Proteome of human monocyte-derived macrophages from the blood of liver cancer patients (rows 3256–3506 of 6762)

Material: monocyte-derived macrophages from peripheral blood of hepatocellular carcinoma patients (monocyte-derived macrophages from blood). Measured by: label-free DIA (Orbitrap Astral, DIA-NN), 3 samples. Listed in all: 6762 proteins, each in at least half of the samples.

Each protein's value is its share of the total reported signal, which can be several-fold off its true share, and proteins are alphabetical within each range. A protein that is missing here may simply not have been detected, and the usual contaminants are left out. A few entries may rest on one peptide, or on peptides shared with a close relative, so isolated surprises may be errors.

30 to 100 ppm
  ABCA1
  ACAD10
  ADARB1
  ANAPC1
  AP3D1
  APOL2
  ARL15
  ARRB1
  ASH2L
  ATP6V0A2
  BAG3
  BAZ2A
  BMP8B
  BOLA2
  BRD4
  BRPF1
  C9
  CAAP1
  CADM1
  CARS1
  CD53
  CKAP4
  CMPK2
  COMMD4
  COQ7
  CORO6
  CP
  CPNE8
  CRNKL1
  CSNK2A2
  CTR9
  CUL5
  CYFIP2
  CZIB
  DCDC1
  DCTD
  DDX23
  DDX41
  DDX47
  DENR
  DHH
  DHTKD1
  DNAJC1
  DNAJC7
  DOK3
  DYNC2H1
  EBI3
  EEA1
  EFR3A
  EIF1
  EIF1AD
  ELAC2
  EPHX1
  ERAL1
  ERI3
  ERO1B
  EXOSC5
  FAF1
  FKBP14
  FKBP4
  GABARAPL2
  GALNT7
  GFM2
  GK
  GK2
  GNPTG
  GPX7
  GTF2F1
  GTF3C3
  EF-hand domain-containing protein (H7BYZ3)
  HAVCR2
  HEATR3
  HELQ
  HIGD2A
  HOOK1
  HSDL1
  HSPA14
  IER3IP1
  IFI35
  INTS12
  INTS14
  ITPR2
  JMJD6
  JPT2
  KCTD12
  KDSR
  LARP1
  LRP8
  LSM12
  serine--tRNA ligase (M0R2C6)
  MAGEB2
  MAPK14
  MAPK15
  MAPK1IP1L
  MAPKAPK5
  MAU2
  MCL1
  MFAP4
  MINK1
  MIPEP
  MMAB
  MMP1
  MRPL33
  MRPS16
  MRPS18A
  MRPS21
  MSRB2
  MTFP1
  MTOR
  MTR
  NACC1
  NAXD
  NBAS
  NDUFAF1
  NELFE
  NEMP1
  NHERF1
  NIF3L1
  NOL9
  NUDT9
  OAS2
  PACC1
  PANK4
  PBRM1
  PCNT
  PDLIM5
  PEDS1
  PEX13
  PEX3
  PFAS
  PGK2
  PGP
  PHC2
  PIGBOS1
  PIP4K2B
  PLCB2
  PLCB3
  PLEKHM1
  PLEKHO1
  POLR1D
  POM121C
  POMK
  PPP1R10
  PPP3R1
  PRRC2C
  PTPA
  RAB4B
  RBM47
  REXO4
  RFC2
  RHEB
  RHOT1
  RMND1
  ROCK1
  ROMO1
  RPP25
  RPRD2
  SAA2-SAA4
  SART1
  SEC23B
  SENP3
  SFXN4
  SIRT6
  SLC25A4
  SLC30A6
  SLC36A1
  SLC38A2
  SLC44A1
  SMARCA4
  SMC4
  SMCR5
  SMNDC1
  SPATA20
  SPEN
  SPG7
  SPMAP2
  SPOUT1
  SPRYD7
  SREK1
  SRP68
  STAG2
  STARD3
  STIM2
  STX16
  SUMF1
  SYNJ2BP
  TACC2
  TAPT1
  TAX1BP3
  TBCE
  TERF2
  TFG
  TMEM11
  TMEM209
  TMEM63B
  TPBG
  TRAPPC2L
  TRMT112
  TSC22D4
  TTC28
  TUBB2A
  UBE2L6
  UBE2Q1
  UBR4
  UBR7
  VPS72
  WAS
  WASHC2C
  WIZ
  XPO5
  ZC3HAV1
  ZC3HC1
  ZNF593
  ZNF644

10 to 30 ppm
  AIF1
  CCDC127
  CCS
  DIS3
  Cathepsin D (H7C469)
  HGS
  IFIT3
  LMF2
  MED13L
  MPP1
  MRPS18B
  MSI2
  N4BP2L2
  NCK2
  NEMF
  NKAPD1
  PIP5K1A
  PLRG1
  POM121
  RING1
  SERPINA10
  SH3GL1
  SKA3
  SLC12A6
  SLC33A1
  SNX12
  SRF
  TACC1
  TAOK3
  TFPI2
  TMEM222
  TMEM97
  TTPAL
  USP48
  UST
  YTHDF1
  ZBTB7A